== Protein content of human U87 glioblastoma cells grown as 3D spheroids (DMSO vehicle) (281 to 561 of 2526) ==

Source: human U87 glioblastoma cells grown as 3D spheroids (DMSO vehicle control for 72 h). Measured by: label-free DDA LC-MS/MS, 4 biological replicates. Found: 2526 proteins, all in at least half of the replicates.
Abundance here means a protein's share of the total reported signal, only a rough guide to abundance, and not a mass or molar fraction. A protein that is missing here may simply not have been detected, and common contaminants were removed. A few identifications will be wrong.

rank	gene	amount (%)
281	CORO1C	0.048
282	EIF3C	0.048
283	USP9X	0.048
284	IFI16	0.047
285	ITGB1	0.047
286	FADS2	0.047
287	SF3B3	0.046
288	ARPC2	0.046
289	HARS1	0.046
290	HDAC1	0.046
291	VPS13C	0.046
292	DPP4	0.046
293	MRE11	0.045
294	BCAP31	0.045
295	QNG1	0.045
296	AKR1C3	0.045
297	PSMD12	0.044
298	RRM2	0.044
299	RPL8	0.044
300	EPN2	0.043
301	ALDOA	0.043
302	PSMD6	0.043
303	TEX10	0.043
304	MRPS30	0.043
305	GLB1	0.042
306	RPL17	0.042
307	NIPSNAP1	0.042
308	NQO1	0.042
309	MDH1	0.042
310	MYBBP1A	0.042
311	PSME1	0.042
312	LONP1	0.042
313	DNM2	0.042
314	ATP5PB	0.042
315	NT5E	0.041
316	DPYSL2	0.041
317	WIPI1	0.041
318	SNRNP200	0.041
319	IPO5	0.041
320	PPIA	0.041
321	MMP14	0.04
322	PSMB3	0.04
323	NMD3	0.04
324	TMEM109	0.04
325	GYS1	0.04
326	WASHC4	0.04
327	HADHA	0.04
328	PGK1	0.04
329	SSR3	0.039
330	H2BC12	0.039
331	ARHGDIA	0.039
332	RPL37	0.039
333	MYO1B	0.039
334	ANXA4	0.039
335	RPL27A	0.039
336	PCMT1	0.039
337	CAND1	0.039
338	EIF2S1	0.039
339	FARSB	0.038
340	RER1	0.038
341	SCAMP4	0.038
342	KARS1	0.038
343	EIF3D	0.038
344	UBA1	0.038
345	GAA	0.038
346	RARS1	0.037
347	OTUB1	0.037
348	SCD	0.037
349	TCP1	0.037
350	ATP2B1	0.037
351	DHCR7	0.037
352	RDH11	0.037
353	TIMM44	0.037
354	COPB1	0.037
355	C3	0.037
356	TXN	0.037
357	RAB13	0.036
358	SRSF4	0.036
359	H1-10	0.036
360	UBR4	0.036
361	STAT1	0.036
362	LRPPRC	0.035
363	FLNB	0.035
364	SEPTIN2	0.035
365	PRDX6	0.035
366	GJA1	0.035
367	TOP1	0.035
368	TFRC	0.035
369	COPG1	0.035
370	HNRNPUL1	0.035
371	VDAC2	0.035
372	ESYT2	0.035
373	SRSF3	0.035
374	CSDE1	0.034
375	SPTLC1	0.034
376	PDLIM7	0.034
377	CDK5	0.034
378	RASA1	0.034
379	RPL13	0.034
380	CA9	0.034
381	PGM1	0.033
382	SMARCA5	0.033
383	DPP3	0.033
384	RPL31	0.033
385	SHMT1	0.033
386	DDX3X	0.033
387	HM13	0.033
388	CDC37	0.033
389	CLPTM1	0.032
390	RTN3	0.032
391	TPT1	0.032
392	RAB7A	0.032
393	SDHA	0.032
394	GNAS	0.032
395	MAP4K4	0.032
396	RPL29	0.032
397	CRAT	0.032
398	HSP90AA4P	0.032
399	TMEM205	0.032
400	TPI1	0.032
401	CCT8	0.032
402	EIF3L	0.031
403	SIN3A	0.031
404	MAN1A1	0.031
405	ARPC3	0.031
406	RPL27	0.031
407	GALNT2	0.031
408	PTGR1	0.031
409	SRRM1	0.031
410	HNRNPUL2	0.031
411	RBMX	0.031
412	PARP1	0.031
413	DPM1	0.031
414	EMC1	0.03
415	TRAM1	0.03
416	AARS1	0.03
417	UGGT1	0.03
418	DST	0.03
419	TLK2	0.03
420	TRAP1	0.03
421	CNP	0.03
422	LMNB1	0.03
423	EIF4A3	0.03
424	L3HYPDH	0.03
425	CCT4	0.03
426	LETM1	0.03
427	PHB2	0.03
428	RHOC	0.029
429	IPO4	0.029
430	LRPAP1	0.029
431	SACM1L	0.029
432	HNRNPH1	0.029
433	TM9SF3	0.029
434	PSMA7	0.029
435	RPL24	0.029
436	OGDH	0.029
437	RPL22L1	0.029
438	SPTAN1	0.029
439	CAD	0.029
440	DNM1	0.029
441	XPO1	0.029
442	SQOR	0.028
443	NUP93	0.028
444	INTS1	0.028
445	SURF4	0.028
446	RPS10	0.028
447	CCDC93	0.028
448	TMEM119	0.028
449	UGP2	0.028
450	ATP6V1D	0.028
451	SLC25A11	0.028
452	CLIC4	0.028
453	HDLBP	0.028
454	PDIA6	0.028
455	DHCR24	0.027
456	RAB18	0.027
457	UTRN	0.027
458	ARHGEF2	0.027
459	CS	0.027
460	CUL4B	0.027
461	COL6A2	0.027
462	CCT7	0.027
463	SART3	0.027
464	FLII	0.027
465	EPRS1	0.027
466	PRDX4	0.027
467	MRPS27	0.027
468	FDPS	0.027
469	SAMM50	0.026
470	PPIB	0.026
471	STEAP3	0.026
472	PDCD6IP	0.026
473	CDIPT	0.026
474	NARS1	0.026
475	AP1G1	0.026
476	PDIA3	0.026
477	BLVRA	0.026
478	TK2	0.026
479	AP3B1	0.026
480	LMAN2	0.026
481	MAPK9	0.026
482	COX4I1	0.025
483	TFG	0.025
484	DPP7	0.025
485	RALB	0.025
486	COMT	0.025
487	RAB3GAP2	0.025
488	IDE	0.025
489	SLC2A1	0.025
490	RPS19	0.025
491	GPD2	0.025
492	SMPD4	0.025
493	STXBP1	0.025
494	UGDH	0.025
495	TRIM25	0.025
496	NCL	0.025
497	RNH1	0.024
498	PGRMC1	0.024
499	SLC25A1	0.024
500	SON	0.024
501	AP2B1	0.024
502	ARL6IP1	0.024
503	DKC1	0.024
504	HNRNPR	0.024
505	HSPD1	0.024
506	PDLIM5	0.024
507	BRIX1	0.024
508	GSS	0.024
509	PSMB6	0.023
510	ACADVL	0.023
511	DPAGT1	0.023
512	SEC61B	0.023
513	SCRN3	0.023
514	CCT5	0.023
515	ARL6IP5	0.023
516	PRDX1	0.023
517	PSMD8	0.023
518	AHNAK	0.023
519	RPS15	0.023
520	MAGOH	0.023
521	COLGALT1	0.023
522	RPF2	0.023
523	MAP2K1	0.023
524	RRAS	0.023
525	SNRPA	0.022
526	PTPA	0.022
527	PTGFRN	0.022
528	POR	0.022
529	SFPQ	0.022
530	ARPC4	0.022
531	TM9SF2	0.022
532	MT-CO2	0.022
533	RPL21	0.022
534	SDCBP	0.022
535	SNRPG	0.022
536	PRPF38B	0.022
537	DDX20	0.022
538	PIP4K2A	0.022
539	ARF4	0.022
540	RDX	0.022
541	CYB5R3	0.022
542	DNAJB11	0.022
543	CPT1A	0.022
544	TWF1	0.022
545	S100A11	0.022
546	ATP6V1A	0.021
547	EML4	0.021
548	QARS1	0.021
549	FAP	0.021
550	CPNE1	0.021
551	ALDH18A1	0.021
552	RNF213	0.021
553	AHSA1	0.021
554	ZMPSTE24	0.021
555	PLOD3	0.021
556	RAB27A	0.02
557	TMED2	0.02
558	ITPR1	0.02
559	GCN1	0.02
560	RPS27	0.02
561	TNPO1	0.02